Title: Saccharomyces cerevisiae ALG9 Alpha-1,2-mannosyltransferase ALG9 [P53868]

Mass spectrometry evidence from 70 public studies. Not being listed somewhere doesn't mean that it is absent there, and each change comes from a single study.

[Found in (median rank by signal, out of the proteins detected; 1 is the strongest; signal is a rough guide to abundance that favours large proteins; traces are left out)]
- meiotic cells — rank 1100 of 2600 (1 study)
- cultured cells — rank 1300 of 3400 (57 studies, middle half 990 to 1500)
- colonies — rank 1600 of 2500 (1 study)

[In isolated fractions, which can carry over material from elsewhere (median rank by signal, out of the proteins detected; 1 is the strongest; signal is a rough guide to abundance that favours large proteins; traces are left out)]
- cultured cells, ER membranes, Elo3 immunoisolation — rank 110 of 2100 (1 study)
- cultured cells, vacuolar membrane — rank 180 of 2600 (1 study)
- cultured cells, ER membranes, Rtn1 immunoisolation — rank 160 of 1600 (1 study)
- cultured cells, carbonate-washed membranes — rank 440 of 2900 (1 study)
- cultured cells, 6,000 g pellet — rank 610 of 4000 (1 study)
- cultured cells, ribosomes — rank 470 of 1900 (1 study)
- cultured cells, mitochondria — rank 620 of 2900 (4 studies, 260 to 1100)
- cultured cells, insoluble fraction — rank 680 of 3000 (2 studies, 600 to 750)
- cultured cells, 3,000 g pellet — rank 820 of 3900 (1 study)
- cultured cells, 1,000 g pellet — rank 860 of 3900 (1 study)
- cultured cells, nucleus — rank 920 of 3300 (1 study)
- cultured cells, 12,000 g pellet — rank 980 of 3600 (1 study)

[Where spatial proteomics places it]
- endoplasmic reticulum — yeast cells

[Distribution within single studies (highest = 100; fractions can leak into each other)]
- fractions of cultured cells: ER membranes, Rtn1 immunoisolation 100, carbonate-washed membranes 24, crude membranes 10, whole 4
- fractions of cultured cells: 6,000 g pellet 100, 3,000 g pellet 77, 1,000 g pellet 66, 12,000 g pellet 39, down to 24,000 g pellet 10

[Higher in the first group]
- 10 h vs 0 h in sporulation medium — diploid SK1 budding yeast cells — 1.6× (n=3)

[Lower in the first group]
- 42 °C for 60 min vs 25 °C, Hsf1-depleted Msn2/4-deleted cells — Saccharomyces cerevisiae cells — 1.9× (n=3)
- 37 °C for 60 min vs 25 °C, Hsf1-depleted Msn2/4-deleted cells — Saccharomyces cerevisiae cells — 1.9× (n=3)
- Hsf1 depletion with Msn2/Msn4 deletion vs wild type, at 37 °C for 60 min — Saccharomyces cerevisiae cells — 1.7× (n=3)
- desiccated and rehydrated soluble fraction vs total lysate — clarified lysate of Saccharomyces cerevisiae BY4742 cells from log-phase culture — 9.5× (n=3)

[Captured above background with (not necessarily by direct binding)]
- ALFA-tagged Lcb1 pull-down vs untagged control pull-down — anti-ALFA pull-downs from Saccharomyces cerevisiae cells — 7.1× (n=3)
- ALFA-tagged Lcb1 lacking transmembrane helix 1 pull-down vs untagged control pull-down — anti-ALFA pull-downs from Saccharomyces cerevisiae cells — 2.4× (n=3)

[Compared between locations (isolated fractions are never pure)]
- pellet vs supernatant fraction, unstressed — high-speed sedimentation fractions of cross-linked lysate of Saccharomyces cerevisiae cells expressing Myc-tagged Tpk3 — 1.8× higher (n=3)
- Elo3-isolated ER membranes vs whole cell lysate — Saccharomyces cerevisiae cells expressing Elo3 bait grown in SCD complete medium — 25× higher (n=3)
- Rtn1-isolated ER membranes vs whole cell lysate — Saccharomyces cerevisiae cells expressing Rtn1 bait grown in SCD complete medium — 18× higher (n=3)